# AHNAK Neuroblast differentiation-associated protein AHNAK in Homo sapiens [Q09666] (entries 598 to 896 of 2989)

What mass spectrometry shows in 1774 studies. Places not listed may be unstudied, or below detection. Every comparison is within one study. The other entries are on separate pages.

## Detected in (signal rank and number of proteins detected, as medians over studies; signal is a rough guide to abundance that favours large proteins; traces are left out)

  MV4-11 cells	#260 of 6300 (6 studies, 50 to 2300)
  anus	#160 of 2600 (1 study)
  glioblastoma	#200 of 3400 (8 studies, middle half 57 to 480)
  appendix	#150 of 2000 (1 study)
  endometrial organoids	#110 of 1100 (1 study)
  Merkel cell carcinoma xenograft tumor (Homo sapiens with Mus musculus)	#350 of 11000 (1 study)
  lung alveoli	#150 of 1700 (1 study)
  tonsil	#210 of 3600 (2 studies, 140 to 290)
  right atrial appendage	#220 of 3900 (1 study)
  intracellular in epithelial cells (Pseudomonas aeruginosa with Homo sapiens)	#230 of 4200 (1 study)
  UPMD2 cells	#200 of 3200 (1 study)
  pluripotent stem cells	#270 of 5600 (1 study)
  HepG2 cells	#280 of 6000 (20 studies, middle half 100 to 430)
  3D intestinal model	#120 of 1100 (1 study)
  hepatocytes	#220 of 3500 (7 studies, 130 to 1200)
  palmar fascia	#47 of 160 (1 study)
  CaOV3 cells	#260 of 5000 (1 study)
  MOLM-13 cells	#290 of 5800 (3 studies, 28 to 660)
  granulosa cells	#240 of 4000 (4 studies, 190 to 390)
  cardiac organoids	#240 of 3900 (1 study)
  T2 cells	#260 of 4700 (1 study)
  lens capsule	#100 of 680 (2 studies, 47 to 160)
  NCI-H2030 cells	#290 of 5600 (2 studies, 250 to 340)
  epithelial cells	#210 of 2900 (1 study)
  KKU-100 cells	#45 of 130 (1 study)
  colorectal cancer organoids	#270 of 4600 (4 studies, 1 to 510)
  temporal artery	#260 of 4200 (1 study)
  thyroid gland	#260 of 4000 (3 studies, 27 to 280)
  cancer cell lines	#340 of 6900 (2 studies, 1 to 680)
  carotid artery	#140 of 1200 (2 studies, 140 to 150)
  olfactory mucosa	#240 of 3300 (1 study)
  differentiated neural progenitor cells	#320 of 5900 (1 study)
  prefrontal cortex	#170 of 1600 (3 studies, 56 to 630)
  A673 cells	#320 of 5900 (2 studies, 48 to 600)
  lymph node	#190 of 2000 (1 study)
  thyroid	#190 of 1900 (3 studies, 42 to 240)
  colon cancer cells	#330 of 6100 (1 study)
  epiretinal membrane	#140 of 1200 (1 study)
  placenta	#170 of 1600 (3 studies, 45 to 300)
  mature scar	#160 of 1400 (1 study)
  SK-N-BE(2) cells (Homo sapiens with Human alphaherpesvirus 3)	#330 of 5600 (1 study)
  cardiac microtissue	#250 of 3300 (1 study)
  OV81.2 cells	#380 of 7200 (1 study)
  ocular surface	#180 of 1600 (1 study)
  small intestine epithelium	#140 of 890 (1 study)
  pheochromocytoma cells	#280 of 3600 (1 study)
  OCI-AML2 cells	#340 of 5200 (2 studies, 42 to 640)
  hepatocyte spheroids	#270 of 3200 (3 studies, 80 to 390)
  2102Ep cells	#270 of 3200 (1 study)
  WM989-A6-G3 cells	#81 of 280 (1 study)
  PeTa cells	#290 of 3700 (1 study)
  white matter	#240 of 2600 (5 studies, 52 to 680)
  abdominal aorta	#120 of 600 (1 study)
  Huh1 cells	#370 of 5900 (2 studies, 33 to 700)
  trophectoderm-like cells	#450 of 8600 (1 study)
  gingival epithelial cells	#160 of 1100 (1 study)
  HCC38 cells	#150 of 960 (1 study)
  distal colon	#190 of 1600 (1 study)
  NCM460 cells	#180 of 1300 (1 study)
  seminal vesicle	#210 of 1800 (1 study)
  terminal ileum	#190 of 1500 (1 study)
  3D intestinal model (Homo sapiens with Entamoeba histolytica)	#180 of 1200 (1 study)
  CHP-212 cells	#220 of 1900 (1 study)
  liver	#340 of 4700 (21 studies, middle half 190 to 600)
  monocytes (Homo sapiens with Zika virus)	#270 of 2800 (1 study)
  HCC827 cells	#340 of 4500 (2 studies, 240 to 430)
  exocrine pancreas	#390 of 5800 (2 studies, 350 to 440)
  Huh7 xenograft tumor (Homo sapiens with Mus musculus)	#350 of 4400 (1 study)
  SET-2 cells	#400 of 5900 (1 study)
  bone marrow	#330 of 3800 (2 studies, 110 to 540)
  proximal colon	#210 of 1600 (1 study)
  kidney organoids	#330 of 3800 (2 studies, 120 to 540)
  PLB-985 cells	#410 of 5900 (1 study)
  articular cartilage	#140 of 630 (3 studies, 130 to 420)
  SW620 cells	#390 of 5000 (6 studies, 90 to 700)
  hippocampus	#350 of 4100 (4 studies, 68 to 740)
  skeletal muscle fibers	#260 of 2200 (7 studies, 200 to 440)
  low-density neutrophils	#310 of 3100 (1 study)
  CD34+ bone marrow cells	#350 of 4100 (1 study)
  leukemic stem/progenitor cells	#500 of 7800 (1 study)
  intestine	#280 of 2400 (2 studies, 64 to 490)
  cerebellar cortex	#220 of 1500 (1 study)
  intracranial artery	#120 of 420 (1 study)
  QBI-293 cells	#490 of 7000 (1 study)
  neuroepithelial stem cells	#340 of 3200 (1 study)
  adrenal gland	#480 of 6300 (3 studies, 190 to 600)
  nucleus pulposus	#180 of 830 (1 study)
  melanoma tumor	#320 of 2700 (1 study)
  inner annulus fibrosus	#190 of 970 (1 study)
  limbal epithelial stem cells	#400 of 4100 (1 study)
  gastric tumor stroma	#250 of 1500 (1 study)
  bone marrow plasma cells	#440 of 4900 (2 studies, 4 to 880)
  Expi293F cells	#370 of 3400 (1 study)
  lens	#200 of 980 (1 study)
  BT-20 cells	#490 of 6000 (2 studies, 4 to 970)
  nasal secretions	#240 of 1400 (1 study)
  heart	#310 of 2400 (6 studies, 28 to 720)
  NT2 cells	#500 of 6100 (2 studies, 190 to 810)
  right ventricle myocardium	#330 of 2600 (1 study)
  inner limiting membrane	#170 of 670 (1 study)
  HMEC-1 cells	#370 of 3300 (1 study)
  skin dermal-epidermal junction	#200 of 920 (1 study)
  skull	#420 of 4200 (2 studies, 380 to 470)
  saliva (microbial community with Homo sapiens)	#220 of 1100 (1 study)
  HCC1937 cells	#420 of 4100 (1 study)
  cerebral arteries	#140 of 430 (1 study)
  medulloblastoma	#580 of 7700 (2 studies, 73 to 1100)
  neural progenitor cells	#570 of 7300 (3 studies, 36 to 3900)
  gingival crevicular fluid (Homo sapiens with microbial community)	#340 of 2500 (1 study)
  LGG275 astrocytoma cells	#500 of 5300 (1 study)
  K562 cells	#530 of 5900 (23 studies, middle half 130 to 830)
  occipital artery	#440 of 4200 (1 study)
  colorectal adenoma	#500 of 5200 (2 studies, 470 to 530)
  amniotic fluid cells	#300 of 1800 (3 studies, 270 to 740)
  SH-SY5Y cells	#600 of 7000 (15 studies, middle half 300 to 1400)
  HEK293 cells	#550 of 5900 (48 studies, middle half 270 to 1300)
  VCaP cells	#570 of 6300 (2 studies, 340 to 810)
  HL-60 cells	#440 of 3700 (4 studies, 15 to 1300)
  ascending colon	#350 of 2300 (1 study)
  NP/inner annulus fibrosus	#230 of 990 (1 study)
  OCI-AML3 cells	#480 of 4300 (3 studies, 110 to 500)
  VL-17A cells	#580 of 6100 (1 study)
  LNCaP cells	#520 of 5000 (8 studies, middle half 270 to 1200)
  macrophages	#450 of 3600 (2 studies, 6 to 890)
  skull bone marrow	#500 of 4300 (1 study)
  leukocytes	#220 of 880 (1 study)
  hair shaft	#160 of 440 (2 studies)
  K029A cells	#620 of 6600 (1 study)
  saliva	#210 of 740 (11 studies, middle half 100 to 360)
  lymphoma cell lines	#730 of 9100 (1 study)
  iPSC-derived microglia	#430 of 3100 (3 studies, 330 to 1400)
  iPSC-derived skeletal muscle cells	#270 of 1200 (1 study)
  left ventricle myocardium	#400 of 2700 (3 studies, 330 to 1100)
  mobilized peripheral blood CD34+ cells	#720 of 8300 (1 study)
  skeletal muscle	#370 of 2100 (17 studies, middle half 150 to 400)
  diffuse intrinsic pontine glioma cells	#460 of 3300 (1 study)
  frontal cortex	#470 of 3500 (6 studies, 92 to 1400)
  stratum corneum	#480 of 3500 (1 study)
  olfactory bulb	#450 of 3000 (2 studies, 370 to 530)
  high-grade glioma	#490 of 3500 (2 studies, 330 to 640)
  QH cells	#490 of 3500 (1 study)
  amygdala	#350 of 1700 (1 study)
  hippocampal graft (Homo sapiens with Mus musculus)	#740 of 7600 (1 study)
  WaGa cells (Homo sapiens with Merkel cell polyomavirus)	#540 of 4200 (1 study)
  primary hepatocytes	#590 of 4900 (3 studies, 440 to 730)
  gastric tumor tissue	#330 of 1500 (1 study)
  RT-112 cells	#430 of 2600 (2 studies, 3 to 870)
  skeletal muscle interstitial fluid	#170 of 380 (1 study)
  sputum	#410 of 2200 (2 studies, 2 to 810)
  tear fluid	#400 of 2100 (8 studies, middle half 260 to 480)
  bronchoalveolar lavage fluid	#380 of 1800 (5 studies, 100 to 620)
  frontal lobe	#480 of 3000 (1 study)
  H1944 cells	#470 of 2700 (1 study)
  Huh7 cells (Homo sapiens with Dengue virus)	#390 of 1800 (1 study)
  Flp-In T-REx 293 cells	#840 of 8300 (1 study)
  teratoma	#540 of 3400 (1 study)
  myocardium	#490 of 2800 (1 study)
  293T cells	#680 of 5400 (2 studies, 55 to 1300)
  ME-1 cells	#700 of 5800 (1 study)
  gingival crevicular fluid	#280 of 880 (1 study)
  kidney tubules	#660 of 5000 (1 study)
  MEG-01 cells	#810 of 7300 (2 studies, 740 to 880)
  brain capillary	#190 of 390 (1 study)
  medulla oblongata	#520 of 2900 (1 study)
  kidney stone	#190 of 400 (1 study)
  type 2 skeletal muscle fibers	#420 of 1900 (1 study)
  KG-1 cells	#750 of 6000 (1 study)
  IMR-90 cells	#840 of 7500 (1 study)
  Huh7 cells (Homo sapiens with Zika virus)	#410 of 1800 (1 study)
  drain fluid	#370 of 1500 (1 study)
  KCNR cells	#910 of 8700 (1 study)
  microglia	#870 of 7200 (1 study)
  surgical drain fluid	#420 of 1700 (1 study)
  type 1 skeletal muscle fibers	#450 of 1900 (1 study)
  lung fibroblasts on scaffold	#210 of 390 (1 study)
  ALL-SIL cells	#640 of 3300 (1 study)
  Huh-7 Lunet cells	#580 of 2700 (1 study)
  thrombus	#540 of 2300 (1 study)
  CA1 region of hippocampus	#820 of 5300 (1 study)
  middle temporal gyrus	#640 of 3200 (1 study)
  Huh7 cells (Homo sapiens with Poliovirus)	#480 of 1800 (1 study)
  jejunal enteroids	#940 of 6700 (1 study)
  gastric tumor tissue immune cells	#470 of 1600 (1 study)
  AML cells	#890 of 5800 (4 studies, 1 to 3300)
  pluripotent stem cell-derived neurons	#740 of 4100 (1 study)
  MM.1S cells	#900 of 5900 (7 studies, 2 to 2100)
  A431 cells	#920 of 6200 (4 studies, 260 to 3500)
  cerebral organoids	#900 of 5700 (8 studies, middle half 420 to 1300)
  patient-derived tumoroids	#980 of 6600 (1 study)
  brain	#810 of 4500 (4 studies, 140 to 1200)
  iPSC-derived neuronal cells	#1100 of 7600 (1 study)
  medulloblastoma tumor	#1100 of 8300 (1 study)
  NLF cells	#740 of 3600 (1 study)
  jejunal mucosa	#1000 of 6400 (1 study)
  ChiPS4 cells	#770 of 3900 (1 study)
  HepAD38 cells	#840 of 4400 (1 study)
  92-1 cells	#690 of 2900 (1 study)
  jejunal enterocytes	#1000 of 6200 (1 study)
  SNU-475 cells	#410 of 1000 (1 study)
  sweat	#390 of 920 (2 studies, 380 to 400)
  cerebral cortex	#1000 of 5500 (5 studies, 200 to 1500)
  PEER cells	#810 of 3400 (1 study)
  perirhinal cortex	#990 of 4900 (1 study)
  synovial fluid	#310 of 490 (1 study)
  vertebra	#1100 of 5700 (1 study)
  blastocyst	#1100 of 5800 (1 study)
  cerebellum	#870 of 3700 (5 studies, 200 to 1900)
  differentiated SH-SY5Y cells	#530 of 1300 (1 study)
  OCI cells	#780 of 2900 (1 study)
  HEK293T cells	#1100 of 5500 (42 studies, middle half 430 to 1600)
  blood plasma	#350 of 580 (2 studies, 210 to 500)
  differentiated neurons	#840 of 3200 (1 study)
  iPSC-derived midbrain progenitor cells	#1200 of 6700 (1 study)
  sensorimotor cortex	#840 of 3200 (1 study)
  dental plaque (microbial community with Homo sapiens)	#740 of 2500 (1 study)
  Mast97 cells	#1400 of 8700 (1 study)
  upper respiratory tract swabs (Homo sapiens with Severe acute respiratory syndrome coronavirus 2)	#530 of 1200 (1 study)
  CD4+ CAR-T cells	#1100 of 5100 (1 study)
  T-REx-293 cells	#1300 of 7100 (2 studies, 1000 to 1600)
  pelvis	#1100 of 5400 (1 study)
  hematopoietic stem cells	#920 of 3500 (1 study)
  HEK293 Flp-In cells	#1400 of 8400 (1 study)
  chorionic villi	#440 of 770 (1 study)
  A2780 cells	#1400 of 7300 (3 studies, 810 to 3300)
  JeKo-1 cells	#1200 of 5500 (1 study)
  pancreatic β-like cell spheroids	#770 of 2400 (1 study)
  embryonic stem cells	#1300 of 7100 (4 studies, 27 to 3700)
  urine	#630 of 1500 (9 studies, middle half 460 to 710)
  C3A cells	#960 of 3400 (1 study)
  temporal lobe	#1000 of 3800 (1 study)
  entorhinal cortex	#1200 of 4800 (1 study)
  stem cell-derived islets	#1200 of 4700 (1 study)
  HD-MB03 cells	#1100 of 4300 (2 studies, 520 to 1800)
  KM12C cells	#1400 of 6800 (1 study)
  cortical organoids	#1200 of 4900 (2 studies, 5 to 2400)
  temporal cortex	#1200 of 4800 (2 studies)
  HEL cells	#1300 of 5500 (1 study)
  parietal cortex	#1100 of 3700 (1 study)
  cerebrospinal fluid	#570 of 1000 (3 studies, 480 to 1100)
  dentate gyrus	#1300 of 4900 (1 study)
  cultured adipocytes	#1400 of 6000 (1 study)
  IMR-32 cells	#1000 of 3200 (1 study)
  pelvis bone marrow	#1400 of 5500 (1 study)
  low-grade serous ovarian cancer cells	#1100 of 3400 (1 study)
  Purkinje cells	#1100 of 3400 (1 study)
  bile	#850 of 2000 (2 studies, 800 to 890)
  stem cell-derived cerebral organoids	#1400 of 5600 (1 study)
  H460 cells	#1300 of 4800 (2 studies, 64 to 2600)
  substantia nigra	#1400 of 5000 (2 studies, 1100 to 1700)
  MUTZ-3 cells	#1300 of 4200 (1 study)
  neural stem cells	#1800 of 8400 (2 studies, 1100 to 2500)
  vertebra bone marrow	#1400 of 5400 (1 study)
  thymus	#1100 of 3100 (1 study)
  brainstem	#1300 of 4000 (1 study)
  iPS cells	#1200 of 3800 (4 studies, 770 to 1600)
  OV231 cells	#1700 of 7200 (1 study)
  NT2-D1 cells	#1400 of 4800 (1 study)
  occipital cortex	#1300 of 3800 (1 study)
  duodenum	#770 of 1300 (2 studies, 690 to 860)
  NBL-S cells	#1300 of 3900 (1 study)
  MKL-1 cells (Homo sapiens with Merkel cell polyomavirus)	#1400 of 3900 (1 study)
  MNT-1 cells	#1700 of 5800 (2 studies, 1500 to 1800)
  lymphoblastoid cells	#1300 of 3600 (2 studies, 1100 to 1600)
  KM12SM cells	#1800 of 6700 (1 study)
  Flp-In 293 cells	#2000 of 7700 (1 study)
  white blood cells	#1100 of 2100 (2 studies, 120 to 2000)
  sperm	#1500 of 4000 (5 studies, 220 to 4000)
  aqueous humor	#930 of 1500 (2 studies, 690 to 1200)
  patient-derived glioblastoma cells	#1500 of 4100 (1 study)
  BE(2)-C cells	#1800 of 5400 (2 studies, 1200 to 2300)
  induced neurons	#1900 of 5900 (3 studies, 1700 to 2000)
  Jurkat cells	#2100 of 6800 (9 studies, middle half 1300 to 2600)
  SK-N-BE(2) cells	#2200 of 6600 (2 studies, 320 to 4000)
  MDA-MB-415 cells	#1700 of 4000 (1 study)
  induced pluripotent stem cells	#2300 of 7300 (13 studies, middle half 1200 to 3900)
  brain organoids (Homo sapiens with Oropouche virus)	#2000 of 5200 (1 study)
  SW1463 cells	#2600 of 8600 (1 study)
  blood neutrophils	#1600 of 3100 (5 studies, 940 to 3400)
  RD cells (Homo sapiens with Enterovirus A71)	#1500 of 2600 (1 study)
  rectal cancer	#1900 of 4000 (1 study)
  HEK293T cells (Homo sapiens with Severe acute respiratory syndrome coronavirus 2)	#2200 of 5200 (1 study)
  ventricular zone	#1600 of 2600 (1 study)
  LOUCY cells	#2000 of 3600 (1 study)
  brainstem organoids	#1800 of 3000 (1 study)
  MAST109 cells	#3200 of 8700 (1 study)
  SK-N-BE(2)-C cells	#2500 of 4700 (1 study)
  imBMEP-A cells	#2300 of 3500 (1 study)
  OE19 cells	#2200 of 3200 (1 study)
  iPSC-derived neurons	#3800 of 8100 (3 studies, 1400 to 5600)
  iPSC-derived dopaminergic neurons	#5000 of 8800 (1 study)
  HMy2.C1R cells	#5100 of 7700 (1 study)
  RC-K8 cells	#5200 of 7800 (1 study)

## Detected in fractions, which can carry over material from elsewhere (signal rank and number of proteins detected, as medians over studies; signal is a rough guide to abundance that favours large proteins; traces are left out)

  fibroblasts, organelles (Homo sapiens with Murine respirovirus)	#1 of 6700 (1 study)
  fibroblasts, organelles	#1 of 6700 (1 study)
  fibroblasts, nucleus (Homo sapiens with Murine respirovirus)	#1 of 6600 (1 study)
  fibroblasts, nucleus	#1 of 6600 (1 study)
  metastatic melanoma tissue, extracellular vesicles	#1 of 6000 (1 study)
  RPE1 cells, chromatin	#1 of 4600 (1 study)
  PC-3 cells, membranes	#1 of 4600 (1 study)